## Homo sapiens BCL2L14 – Apoptosis facilitator Bcl-2-like protein 14

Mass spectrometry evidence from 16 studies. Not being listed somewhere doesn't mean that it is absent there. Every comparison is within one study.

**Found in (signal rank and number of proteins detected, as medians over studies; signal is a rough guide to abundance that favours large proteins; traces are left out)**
- SW1463 cells | no. 3100 of 8600 (1 study)
- colorectal cancer organoids | no. 3400 of 6200 (1 study)
- sperm | no. 3600 of 6800 (2 studies, 2200 to 5000)
- colorectal tumor | no. 4400 of 10000 (1 study)
- KM12L4a cells | no. 3400 of 5600 (1 study)
- gastric cancer cell lines | no. 4000 of 7500 (1 study)
- GP2d cells | no. 4100 of 6200 (1 study)
- colon organoids | no. 4500 of 7500 (1 study)
- transplanted colon organoids | no. 4300 of 6700 (1 study)
- colon goblet cells | no. 4300 of 6800 (1 study)
- LS180 cells | no. 6300 of 11000 (1 study)

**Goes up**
- alpha variant SARS-CoV-2 (7 days) vs not infected, in human Calu-3 lung adenocarcinoma cells: 1.3x (n=3)
- 100 U interferon-beta vs vehicle at time point 7, in primary human CD4 T cells: quantified only in 100U t7 (n=4)
- 1000 U interferon-beta vs vehicle at time point 7, in primary human CD4 T cells: quantified only in 1000U t7 (n=4)
- interferon gamma (600 ng/ml, 48 h) vs DMSO vehicle control, in colorectal cancer patient-derived organoid cells expanded in culture: 2.2x (n=3)
- IFN-γ (24 h) vs no IFN-γ, both with negative control siRNA, in human NCI-H1944 lung adenocarcinoma cells: 3.7x (n=3)
- IFN-γ (48 h) vs no IFN-γ, both with negative control siRNA, in human NCI-H1944 lung adenocarcinoma cells: 3.7x (n=3)

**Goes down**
- large cell neuroendocrine carcinoma vs adenocarcinoma, in early-stage non-small cell lung cancer tumours: 1.5x (n=10)
- metformin vs no metformin, both with IFN-gamma, in human monocyte-derived macrophages: 1.6x (n=8)

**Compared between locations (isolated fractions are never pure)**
- ductal organoids vs exocrine tissue, in Homo sapiens: quantified only in Ductal organoids (n=2)